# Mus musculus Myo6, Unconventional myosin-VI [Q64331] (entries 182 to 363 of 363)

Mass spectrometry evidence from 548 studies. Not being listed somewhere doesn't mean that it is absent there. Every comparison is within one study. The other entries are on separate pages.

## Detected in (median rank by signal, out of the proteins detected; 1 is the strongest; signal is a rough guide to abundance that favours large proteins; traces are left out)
heart  #2600 of 4600 (9 studies, middle half 1800 to 3000)
primary hepatocytes  #2700 of 4900 (2 studies, 2600 to 2900)
bone marrow  #3400 of 7600 (2 studies, 3100 to 3700)
embryonic cerebral cortex  #3100 of 6200 (2 studies, 2800 to 3400)
midbrain  #2800 of 5100 (1 study)
cardiomyocytes  #3100 of 5800 (2 studies, 2900 to 3200)
peritoneal mast cells  #2800 of 4700 (1 study)
head  #3100 of 5800 (1 study)
Th2 cells  #3500 of 7100 (1 study)
somites  #3700 of 7800 (1 study)
GT1-7 cells  #2600 of 3700 (1 study)
embryonic stem cells  #3300 of 6100 (9 studies, middle half 2600 to 4200)
T cells  #3700 of 7400 (1 study)
spermatogonia  #3700 of 7300 (1 study)
LM3 cells  #3300 of 5800 (1 study)
gastruloids  #3200 of 5500 (1 study)
aorta  #3000 of 4600 (2 studies, 2600 to 3300)
subcutaneous white adipose tissue  #3400 of 6100 (3 studies, 2400 to 3500)
CD8+ T cells  #3900 of 7700 (3 studies, 780 to 4200)
pancreatic epithelial cells  #3300 of 5400 (1 study)
round spermatids  #3600 of 6100 (2 studies, 3200 to 4000)
peritoneal macrophages  #3800 of 6800 (1 study)
thymus  #4100 of 7900 (2 studies, 3800 to 4500)
neocortex  #3400 of 5100 (1 study)
posterior presomitic mesoderm  #4300 of 7800 (1 study)
microglia  #4100 of 7000 (3 studies, 2200 to 4200)
small cell lung cancer cells  #3700 of 5700 (1 study)
cultured microglia  #4200 of 7000 (1 study)
primary neurons  #4900 of 9200 (1 study)
CGR8 cells  #4100 of 6000 (1 study)
muscle stem cells  #4400 of 6900 (1 study)
mast cells  #4400 of 6600 (1 study)
pluripotent stem cells  #4500 of 7000 (1 study)
hippocampal graft (Homo sapiens with Mus musculus)  #4800 of 7600 (1 study)
anterior presomitic mesoderm  #5200 of 7500 (1 study)

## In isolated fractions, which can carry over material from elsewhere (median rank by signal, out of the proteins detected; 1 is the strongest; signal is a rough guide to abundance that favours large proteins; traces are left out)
kidney, integral membranes  #24 of 1700 (1 study)
intestinal organoids, mitochondria  #84 of 2700 (1 study)
spinal cord, insoluble fraction  #100 of 3800 (1 study)
brain, membranes  #200 of 4300 (2 studies, 150 to 260)
cerebral cortex, synaptoneurosomes  #370 of 8600 (1 study)
intestine, integral membranes  #180 of 1900 (1 study)
placenta, extracellular vesicles  #160 of 1200 (1 study)
kidney, extracted fraction  #220 of 2300 (1 study)
kidney, nuclear extract  #410 of 7200 (1 study)
retina outer nuclear layer, outer nuclear layer  #360 of 3200 (1 study)
liver, post-nuclear supernatant  #420 of 3800 (1 study)
brain, synaptic vesicles  #410 of 3100 (1 study)
brain, myelin  #270 of 1300 (2 studies, 230 to 310)
brain and spinal cord, myelin  #510 of 4400 (1 study)
inferior colliculus, synaptosome-enriched P2 fraction  #590 of 4700 (1 study)
cortical cultures, culture medium  #430 of 2500 (1 study)
lung, nuclear extract  #780 of 7400 (1 study)
cortical cultures, culture medium (Mus musculus with Human alphaherpesvirus 1)  #470 of 2600 (1 study)
retina, membranes  #640 of 4200 (1 study)
iKras PDAC cells, OOPS organic phase  #520 of 2600 (1 study)
striatum, synaptosomes  #970 of 7800 (1 study)
cerebral cortex, synaptic fraction  #450 of 1700 (1 study)
brain, synaptoneurosomes  #780 of 4300 (1 study)
lung, integral membranes  #620 of 2200 (1 study)
pancreas, soluble fraction  #840 of 4000 (1 study)
hippocampus, FACS-sorted mossy fiber synaptosomes  #710 of 2400 (1 study)
retina photoreceptor segments, photoreceptor segments  #800 of 3000 (1 study)
liver, nuclear extract  #1200 of 6500 (1 study)
cerebellum, synaptic membranes  #840 of 3000 (1 study)
dermal microvascular endothelial cells, extracellular vesicles  #940 of 3300 (1 study)
cerebral cortex, synaptosomes  #1300 of 6400 (2 studies, 650 to 2000)
liver, cytoplasm  #1300 of 6600 (1 study)
lung, extracellular vesicles  #1000 of 3600 (1 study)
hippocampus, synaptosomes  #1200 of 5000 (3 studies, 570 to 1800)
mesothelial cells, cytosol  #1200 of 4200 (1 study)
brain endothelial cells, extracellular vesicles  #1400 of 4900 (1 study)
embryonic stem cells, chromatin  #1800 of 7900 (1 study)
hippocampus, cytosol  #2300 of 7800 (1 study)

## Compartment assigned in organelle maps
actin-binding proteins  cortical neurons

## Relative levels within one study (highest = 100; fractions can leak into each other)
germinal vesicle oocytes 100, 4-cell embryo 99, 2-cell embryo 70, morula 70, down to blastocyst 15
podocytes 100, glomerular endothelial cells 19, mesangial cells 16
kidney 100, brain 27, liver 27
intestinal villus 100, intestinal smooth muscle 60, intestinal crypt (Paneth cell-enriched) 44
late 2-cell embryo 100, 8-cell embryo 98, 4-cell embryo 97, MII oocytes 89, down to blastocyst 47
kidney 100, brain 36, liver 31
kidney 100, large intestine 74, stomach 69, lung 56, down to bone marrow 12
dorsal spinal cord 100, paw skin 37, sciatic nerve 15, dorsal root ganglion 13
olfactory bulb 100, cerebellum 45, septum 39, tectum 35, down to frontal cortex 25
fractions of 4T1 cells: large extracellular vesicles 100, blebbisomes 80, 2800 g pellet 65, small extracellular vesicles 44, down to motile vesicles 10

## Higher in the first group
TLR9 ligand added vs none, in wild-type B cells stimulated with anti-IgM and anti-CD40, in splenic CD23+ B cells from mice, purified and stimulated in vitro: 1.4-fold (n=4)
12 weeks high-fat diet vs chow diet, in wild type, in brown adipose tissue of mice: 1.6-fold (n=4)
Dot1l knockout vs wild type, in mouse CD8 T cells activated and expanded in culture for 8 days: 3.4-fold (n=4)
SGC-0946 vs DMSO, in mouse CD8 T cells activated and expanded in culture for 8 days: 1.5-fold (n=4)
epithelial Dhps deletion vs floxed control, both infected with Citrobacter rodentium, in isolated colonic epithelial cells of mice: 1.6-fold (n=3)
lysolecithin lesion at 7 dpi vs no injection, in corpus callosum of mice: 1.5-fold (n=4)
Beng50 vs untreated, wild-type cells, in cultured mouse cells with wild-type ZNG1: 1.6-fold (n=4)
4.5 h anti-CD3 restimulation vs IL-2 only, wild type, in in vitro activated cytotoxic T lymphocytes from mouse, maintained in IL-2: 3.3-fold (n=4)
Lsd1 knockout vs wild type, in mouse CCE embryonic stem cells: 1.5-fold (n=4)
differentiated enterocyte-like state (Wnt inhibition with IWP-2) vs crypt-like state (Wnt stimulation with CHIR99021), in mini-gut organoids grown from mouse Lgr5+ intestinal stem cells in Matrigel: 1.6-fold (n=3)
differentiated (Wnt inhibition, IWP-2) vs crypt-like (Wnt stimulation, CHIR99021), in mini-gut organoids grown in Matrigel from mouse Lgr5+ intestinal stem cells: 1.6-fold (n=3)
Foxn1 overexpression vs GFP control, both in hypoxia, in cultured mouse keratinocytes co-cultured with dermal fibroblasts: 1.5-fold
HPRT1 DsiRNA lipid nanoparticles vs no lipid nanoparticles, wild type, in liver of mice: 1.5-fold (n=3)
4 weeks vs 1 week of age, in liver of C57BL/6J mice: 1.8-fold (n=10)
hepatocyte-specific Atg7 knockout vs control, in cytoplasmic fraction of livers from 3-month-old C57BL/6 mice: 1.9-fold
hepatocyte Atg7 knockout with p62 S351A vs control, in cytoplasmic fraction of livers from 3-month-old C57BL/6 mice: 1.8-fold
APP NL-G-F knock-in vs wild type, 12 months old, in CD11b-positive microglia isolated from cerebrum of mice: 4.2-fold (n=3)
valinomycin with oleic acid vs valinomycin alone, in mouse NIH-3T3 fibroblasts: quantified only in Valinomycin + oleic acid (n=3)
postnatal day 15 vs day 10, in oocytes isolated from mouse ovaries: 1.7-fold (n=6)
24 h 2D culture of primary hepatocytes vs whole liver, in primary hepatocytes isolated from liver of adult male C57BL/6NTac mice and 2D-cultured vs liver of adult male C57BL/6NTac mice: 1.7-fold (n=8)
chronic hypoxia vs standard chow diet (normoxia), in right ventricle of adult mice: 1.6-fold (n=4)
hypoxia vs normoxia, wild type, in murine T cells: 1.5-fold (n=4)
human aromatase overexpression (AROM+) vs wild type, in testis of 11-month-old male mice: 2-fold (n=3)
NHWD870 (4 mg/kg, 3 weeks) vs untreated, in testis of six-week-old male C57 mice: 1.4-fold (n=3)

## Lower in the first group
blastocyst vs full-grown oocyte, in blastocysts from C57BL/6J female x PWK/PhJ male mice, cultured in vitro from 8-cell embryos vs full-grown oocytes of C57BL/6J female mice: 11-fold (n=2)
FOXO inhibitor vs none, both under mTOR inhibitor for 5 days, in single pre-implantation mouse embryos: 2.3-fold (n=4)
CPT1 inhibitor vs none, both under mTOR inhibitor for 5 days, in single pre-implantation mouse embryos: 1.8-fold (n=4)
FOXO inhibitor vs none, both with L-carnitine under mTOR inhibitor for 5 days, in single pre-implantation mouse embryos: 1.9-fold (n=5)
GATA-2 -77 enhancer mutant vs wild type, in FACS-sorted blood progenitor cells from mice: 3.2-fold (n=3)
24 h of epiblast-like cell induction vs untreated, in mouse embryonic stem cells (E14TG2a) differentiated towards epiblast-like cells: 1.5-fold (n=4)
48 h of epiblast-like cell induction vs untreated, in mouse embryonic stem cells (E14TG2a) differentiated towards epiblast-like cells: 9.3-fold (n=4)
72 h of epiblast-like cell induction vs untreated, in mouse embryonic stem cells (E14TG2a) differentiated towards epiblast-like cells: 3-fold (n=4)
epiblast-like stem cells (72 h) vs 2iL ground state, in mouse E14Tg2a embryonic stem cells: 3.1-fold (n=3)
2iL to serum/LIF for 3 days vs 2iL, in mouse E14Tg2a embryonic stem cells: 2.6-fold (n=3)
wild-type LSD1 rescue vs Lsd1 knockout, in mouse CCE embryonic stem cells: 1.7-fold (n=4)
catalytic-mutant LSD1 (A540E/K662A) rescue vs Lsd1 knockout, in mouse CCE embryonic stem cells: 1.8-fold (n=4)
epiblast-like cells (48 h differentiation) vs naive embryonic stem cells, both wild type, in epiblast-like cells differentiated for 48 h from mouse J1 embryonic stem cells vs naive mouse J1 embryonic stem cells cultured in 2i/LIF: 1.9-fold (n=3)
48 h vs 0 h, in mouse embryonic stem cell-derived gastruloids: 1.6-fold (n=3)
96 h vs 0 h, in mouse embryonic stem cell-derived gastruloids: 2.1-fold (n=3)
120 h vs 0 h, in mouse embryonic stem cell-derived gastruloids: 2.5-fold (n=3)
medium from Atg7 knockout adipocytes vs medium from wild type adipocytes, both on high-fat diet, in medium conditioned for 24 h by gonadal white adipose tissue adipocytes from high-fat-diet-fed mice: 1.7-fold (n=4)
Sindbis-eGFP vector (72 h) vs PBS injection, in organotypic hippocampal slice cultures from C57BL/6 mouse pups: 1.8-fold (n=6)
Kras G12D induction (doxycycline 24 h) vs uninduced, in organic phase (non-RNA-bound) protein fraction (OOPS) of mouse iKras pancreatic ductal adenocarcinoma cells: 1.6-fold (n=8)
unilateral ureteral obstruction vs sham operation, in kidney of adult mice: 2.2-fold (n=5)
Apc/Smad4 intestinal cancer cachexia vs wild-type littermates, males, in liver of C57BL/6N-background mice: 1.5-fold (n=2)
SEKI melanoma xenograft cachexia vs tumour-free controls, males, in liver of BALB/c nude mice: 1.4-fold (n=2)
CCl4 vs olive oil control, in liver of male C57BL/6 mice: 1.4-fold (n=3)
HPRT1 DsiRNA lipid nanoparticles vs no lipid nanoparticles, LDLR knockout, in liver of mice: 1.7-fold (n=3)
bleomycin vs saline, in Vcan heterozygous mice, in lung tissue of mice: 1.7-fold (n=3)
low arginine vs normal arginine medium, both with DMSO, in mouse MBEC4 brain microvascular endothelial cells: 1.6-fold (n=3)
day 21 vs day 7 of osteogenic differentiation, in matrix vesicles isolated from extracellular matrix of MC3T3-E1 mouse osteoblast cultures: 1.4-fold (n=3)
4F mini-oocytes (day 21) vs in vivo fully grown oocytes, in oocyte-like cells (mini-oocytes) induced in culture from mouse embryonic stem cells vs fully grown oocytes collected from ovaries of mice: 1.6-fold (n=3)
8F mini-oocytes (day 21) vs in vivo fully grown oocytes, in oocyte-like cells (mini-oocytes) induced in culture from mouse embryonic stem cells vs fully grown oocytes collected from ovaries of mice: 1.9-fold (n=3)
cycloheximide vs control, in mouse NIH/3T3 fibroblasts: 1.9-fold (n=4)
metaphase I vs germinal vesicle stage, in fully grown oocytes of adult mice: 3.5-fold (n=2)
corneal abrasion (18 h) vs basal, in Pax6+/+ mice, in tears of adult female mice: 1.6-fold (n=5)
corneal abrasion (18 h) vs basal, in Pax6+/- mutant mice, in tears of adult female mice: 1.7-fold (n=5)

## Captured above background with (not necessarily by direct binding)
astrocyte TurboID pull-down vs tdTomato control pull-down, both PBS-injected, in streptavidin pull-downs of biotinylated proteins from cortex of adult mice with astrocyte-specific AAV expression: 32-fold (n=3)
astrocyte TurboID pull-down vs tdTomato control pull-down, both LPS-injected, in streptavidin pull-downs of biotinylated proteins from cortex of adult mice with astrocyte-specific AAV expression: 34-fold (n=3)
astrocyte TurboID endfoot pull-down vs tdTomato control pull-down, both PBS-injected, in streptavidin pull-downs of biotinylated proteins from isolated cortical blood vessels of adult mice with astrocyte-specific AAV expression: 6-fold (n=3)
astrocyte TurboID endfoot pull-down vs tdTomato control pull-down, both LPS-injected, in streptavidin pull-downs of biotinylated proteins from isolated cortical blood vessels of adult mice with astrocyte-specific AAV expression: 17-fold (n=3)
Arl13b-TurboID vs wild type without TurboID, in streptavidin pull-downs of biotinylated proteins from brain of adult mice: 6.2-fold (n=3)
Nex-TurboID vs wild type without TurboID, in streptavidin pull-downs of biotinylated proteins from brain of adult mice: 11-fold (n=3)
GFP-Eps8 pull-down vs GFP alone, both untreated, in anti-GFP pull-downs from mouse CAD cells: quantified only in Eps8 untreated (n=5)
GFP-Eps8 pull-down vs GFP alone, both treated with 50 µM CK-666 for 1 h, in anti-GFP pull-downs from mouse CAD cells: quantified only in Eps8 CK-666 (n=5)
Homer1 turboID vs cytosolic turboID, in streptavidin pull-downs of biotinylated proteins from mouse cortical neurons: 4.5-fold (n=2)
Aldh1l1-TurboID astrocyte pull-down vs no-TurboID control pull-down, in streptavidin pull-downs from cortex of adult mice: 270-fold (n=5)
C15-TurboID proximity labeling vs 802-TurboID control, in streptavidin pull-downs from mouse cells expressing ectromelia virus C15 protein constructs: 2.2-fold (n=5)
wild-type HDAC1-Flag pull-down vs no-rescue control pull-down, in anti-FLAG pull-downs from Hdac1/2 double-knockout mouse embryonic stem cells: 8.4-fold (n=4)
photocatalyst CAT-S labeling vs no-catalyst control, in streptavidin pull-downs of mitochondrial proximity-labeled proteins from dissociated kidney cells of healthy C57BL/6 mice: 2.2-fold (n=3)
GFP-liprin-α1 pull-down vs GFP alone, basal glucose, in anti-GFP pull-downs from mouse MIN6 cells expressing GFP-liprin-α1 vs anti-GFP pull-downs from mouse MIN6 cells expressing GFP: quantified only in Liprin basal (n=3)
biotin added vs no biotin, after yeast cell uptake, in streptavidin pull-downs from mouse MuTuDC dendritic cells expressing TurboID-IRAP: 3.6-fold (n=4)
R3 peptide pull-down vs A3 control peptide pull-down, in pull-downs with biotinylated peptides from sciatic nerve axoplasm of mice: quantified only in R3 peptide (n=3)
PSD-targeted TurboID vs no TurboID, in streptavidin pull-downs from somatosensory cortex of Tlx3-Cre mice (layer 5 IT neurons): 2.9-fold (n=2)
PSD-targeted TurboID vs no TurboID, in streptavidin pull-downs from somatosensory cortex of Sim1-Cre mice (layer 5 PT neurons): 3-fold (n=2)

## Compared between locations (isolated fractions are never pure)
MoVes vs small EVs, in extracellular vesicles from mouse 4T1 breast cancer cells: 3.6-fold lower (n=3)
MoVes vs large EVs, in extracellular vesicles from mouse 4T1 breast cancer cells: 11-fold lower (n=3)
brain capillary fraction vs whole brain lysate, in Mus musculus: 2.9-fold higher (n=4)
cerebellum vs hippocampus, males, in Mus musculus synaptic membranes: 1.7-fold higher (n=4)
cerebellum vs frontal cortex, in Mus musculus: 1.8-fold higher (n=8)
GFP-positive interneurons vs GFP-negative cells, both sham, in Mus musculus: 9.6-fold lower (n=6)
dorsal spinal cord vs dorsal root ganglia, in Mus musculus: 7.6-fold higher (n=6)
crypt region (Paneth cell-enriched) vs villi, in laser-capture microdissected regions of mouse small intestine: 2.3-fold lower (n=3)
kidney vs brain, in Mus musculus: 3.6-fold higher (n=2)
kidney vs brain, in Mus musculus: 2.8-fold higher (n=2)
kidney vs liver, ZT4, in Mus musculus nuclear extract: 3.5-fold higher (n=3)
kidney vs liver, ZT7, in Mus musculus nuclear extract: 2.8-fold higher (n=3)
kidney vs liver, ZT10, in Mus musculus nuclear extract: 5.9-fold higher (n=3)
abscess vs cortex, 4 days post infection, in Mus musculus: 4.1-fold lower (n=3)
liver vs kidney, in Mus musculus: 2.9-fold lower (n=4)
lung vs kidney, in Mus musculus: quantified only in kidney (n=3)
nucleus vs cytosol, in mouse neural stem cells: 1.9-fold lower (n=4)
podocytes vs endothelial cells, in Mus musculus: 5.4-fold higher (n=5)
outer nuclear layer vs photoreceptor segments, in control mice, in Mus musculus: 2.7-fold higher (n=6)
tendon vs central muscle, in soleus muscle of mice, dissected into parts: 3.2-fold higher (n=4)

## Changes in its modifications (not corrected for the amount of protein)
S1123 phosphorylation (Q64331): pilocarpine-induced status epilepticus vs mock treatment, both 4 h after, diazepam given to both, in hippocampus of adult male C57BL/6N mice: 1.6-fold higher (n=4)
S1123 phosphorylation (Q64331): pilocarpine-induced status epilepticus vs mock treatment, both 24 h after, diazepam given to both, in hippocampus of adult male C57BL/6N mice: 1.5-fold higher (n=4)
Y1089 phosphotyrosine (Q64331): Fgfr2 lacking exon 18 vs full-length Fgfr2, in mouse NMuMG mammary epithelial cells stably expressing the indicated construct: 2.7-fold lower (n=3)